**Saccharomyces cerevisiae RPL32 Large ribosomal subunit protein eL32**

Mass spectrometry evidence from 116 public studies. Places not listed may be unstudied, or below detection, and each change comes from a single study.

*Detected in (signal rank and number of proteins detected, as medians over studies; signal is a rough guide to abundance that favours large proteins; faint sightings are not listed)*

- cultured cells; #120 of 2700 (96 studies, middle half 76 to 200)
- meiotic cells; #280 of 2600 (1 study)
- colonies; #570 of 2500 (1 study)
- yeast bread (Triticum aestivum with Saccharomyces cerevisiae); #790 of 1400 (1 study)

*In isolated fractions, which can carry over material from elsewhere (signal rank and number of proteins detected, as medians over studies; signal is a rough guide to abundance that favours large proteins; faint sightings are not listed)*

- cultured cells, carbonate-washed membranes; #10 of 2900 (1 study)
- cultured cells, crude membranes; #17 of 3500 (1 study)
- cultured cells, 78,000 g pellet; #37 of 2800 (1 study)
- cultured cells, 24,000 g pellet; #48 of 3400 (1 study)
- cultured cells, 6,000 g pellet; #55 of 4000 (1 study)
- cultured cells, 12,000 g pellet; #54 of 3600 (1 study)
- cultured cells, 3,000 g pellet; #62 of 3900 (1 study)
- cultured cells, 1,000 g pellet; #62 of 3900 (1 study)
- cultured cells, cytosol; #66 of 2600 (1 study)
- cultured cells, insoluble fraction; #92 of 3000 (2 studies, 65 to 120)
- cultured cells, polysome fraction F4; #59 of 810 (1 study)
- cultured cells, monosome fraction F1; #68 of 1000 (1 study)
- cultured cells, polysome fraction F3; #69 of 840 (1 study)
- cultured cells, ribosomes; #120 of 1900 (1 study)
- cultured cells, polysome fraction F2 (disomes); #88 of 920 (1 study)
- cultured cells, heavy polysome fraction F5; #78 of 680 (1 study)
- cultured cells, size-exclusion fraction 5 (high molecular weight); #77 of 610 (1 study)
- cultured cells, size-exclusion fraction 6 (high molecular weight); #76 of 580 (1 study)
- cultured cells, chromatin; #220 of 4300 (2 studies, 80 to 360)
- cultured cells, soluble fraction; #170 of 2000 (4 studies, 59 to 480)
- cultured cells, nucleus; #270 of 3400 (2 studies, 150 to 390)
- cultured cells, mitochondria; #270 of 2900 (4 studies, 100 to 540)
- cultured cells, vacuoles; #310 of 2000 (2 studies, 260 to 360)
- cultured cells, pellet fraction (high molecular weight complexes); #200 of 830 (1 study)

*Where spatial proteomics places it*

- ribosome; yeast cells

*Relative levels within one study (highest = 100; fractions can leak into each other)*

- fractions of cultured cells: carbonate-washed membranes 100, crude membranes 77, whole 29, ER membranes, Rtn1 immunoisolation 22
- fractions of cultured cells: 100 kDa filter retentate 100, 50 kDa filter retentate 1, 30 kDa filter retentate 1
- fractions of cultured cells: 78,000 g pellet 100, 24,000 g pellet 38, cytosol 28, 1,000 g pellet 22, down to 6,000 g pellet 16

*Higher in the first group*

- 0.45 mM H2O2 (15 min) vs untreated, monosome fraction [sucrose gradient fractions of formaldehyde-crosslinked cytoplasmic extracts from Saccharomyces cerevisiae BY4741 cells]: 5.5× (n=4)
- 10 mM 3-AT (15 min) vs untreated, monosome fraction [sucrose gradient fractions of formaldehyde-crosslinked cytoplasmic extracts from Saccharomyces cerevisiae BY4741 cells]: 6.3× (n=4)
- 2 h recovery vs YPE growth, wild type [Saccharomyces cerevisiae cells]: 1.6× (n=3)

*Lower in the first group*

- tunicamycin (4 h) vs untreated [wild-type Saccharomyces cerevisiae cells grown in SCD medium]: 1.6× (n=4)
- 37 °C for 30 min then recovery at 25 °C vs 25 °C [soluble fraction of Saccharomyces cerevisiae cultures]: 1.7× (n=3)
- 42 °C for 30 min then recovery at 25 °C vs 25 °C [soluble fraction of Saccharomyces cerevisiae cultures]: 1.5× (n=3)
- 42 °C for 60 min vs 25 °C, Hsf1-depleted Msn2/4-deleted cells [Saccharomyces cerevisiae cells]: 2× (n=3)
- Hsf1 depletion with Msn2/Msn4 deletion vs wild type, at 37 °C for 60 min [Saccharomyces cerevisiae cells]: 1.8× (n=3)
- 10 h vs 0 h in sporulation medium [diploid SK1 budding yeast cells]: 1.7× (n=3)
- 8 mM DTT (2 h) vs untreated [whole-cell homogenate of Saccharomyces cerevisiae (strain SSY122) cells grown in SCD medium]: 2× (n=3)
- ethanol vs glucose as carbon source, wild type [Saccharomyces cerevisiae cells]: 1.7× (n=4)

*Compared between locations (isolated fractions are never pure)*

- pellet vs supernatant fraction, unstressed [high-speed sedimentation fractions of cross-linked lysate of Saccharomyces cerevisiae cells expressing Myc-tagged Tpk3]: 6.2× lower (n=3)
- Elo3-isolated ER membranes vs whole cell lysate [Saccharomyces cerevisiae cells expressing Elo3 bait grown in SCD complete medium]: 5.7× lower (n=3)
- Rtn1-isolated ER membranes vs whole cell lysate [Saccharomyces cerevisiae cells expressing Rtn1 bait grown in SCD complete medium]: 2.9× lower (n=3)

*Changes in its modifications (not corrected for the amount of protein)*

- S101 phosphorylation (P38061): nitrogen starvation vs exponential growth, wild type [Saccharomyces cerevisiae wild-type cells grown in synthetic dextrose complete medium]: 2.2× higher (n=6)
- S3 phosphorylation (P38061): starvation vs exponential growth [Saccharomyces cerevisiae BY4741 cells]: quantified only in Exponential (n=2)